## MCM5, DNA helicase in Gallus gallus

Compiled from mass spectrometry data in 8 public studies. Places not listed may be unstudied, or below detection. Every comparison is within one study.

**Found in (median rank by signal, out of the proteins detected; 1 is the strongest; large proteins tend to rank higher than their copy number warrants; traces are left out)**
- bursa of Fabricius (Gallus gallus with Reticuloendotheliosis virus)	rank 98 of 5600 (1 study)
- DT40 cells	rank 200 of 5100 (2 studies, 130 to 280)
- chondrogenic micromass culture	rank 510 of 5900 (1 study)
- midbrain	rank 570 of 5800 (1 study)
- brain	rank 1600 of 6300 (1 study)
- liver	rank 2600 of 5300 (1 study)

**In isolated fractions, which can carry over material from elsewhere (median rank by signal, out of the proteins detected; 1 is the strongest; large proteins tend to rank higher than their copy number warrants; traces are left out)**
- DT40 cells, chromatin	rank 57 of 4200 (1 study)

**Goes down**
- chondrogenic micromass cultures from chicken embryonic limb bud chondroprogenitor cells | day 15 vs day 1 of chondrogenic culture | 24× (n=3)
- chondrogenic micromass cultures from chicken embryonic limb bud chondroprogenitor cells | day 6 vs day 1 of chondrogenic culture | 6.3× (n=3)

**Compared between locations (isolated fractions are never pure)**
- Gallus gallus embryo cells | migrasomes (collagen) vs cell body | 1.5× lower (n=3)
- Gallus gallus embryo cells | migrasomes (trypsin) vs cell body | 1.3× lower (n=2)